Plasmodium falciparum-infected red blood cells treated with the pantothenamide MMV693183 compared with untreated cells

MMV693183 is a pantothenamide, an analogue of pantothenate (vitamin B5). Inside the parasite it is processed by the coenzyme A biosynthetic enzymes into CoA-like antimetabolites, which are thought to block the parasite's acetyl-CoA synthetase. Trophozoite-stage P. falciparum 3D7-infected red blood cells were magnetically purified and exposed to 240 nM of the compound for 2.5 hours. Polar metabolites were then compared with untreated cells by negative-mode LC-MS.

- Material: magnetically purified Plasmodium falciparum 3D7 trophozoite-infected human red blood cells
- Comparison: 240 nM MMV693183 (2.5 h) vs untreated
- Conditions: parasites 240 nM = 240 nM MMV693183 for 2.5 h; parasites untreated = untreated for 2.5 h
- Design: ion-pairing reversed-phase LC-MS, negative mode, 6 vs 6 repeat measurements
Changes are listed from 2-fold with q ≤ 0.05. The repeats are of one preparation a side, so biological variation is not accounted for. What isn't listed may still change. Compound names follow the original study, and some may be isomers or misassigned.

Of 172 compounds tested, none was higher and 1 lower in “parasites 240 nM” than in “parasites untreated”.

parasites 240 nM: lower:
{"Compound": "4-Phosphopantothenic acid", "Fold change": "2.6-fold", "Same direction in": "6/6"}

4-Phosphopantothenate falls about 2.6-fold; it is the first phosphorylated intermediate on the route from pantothenate to coenzyme A. The effect weakens at lower doses. The six replicates per group are technical repeats from two independent experiments.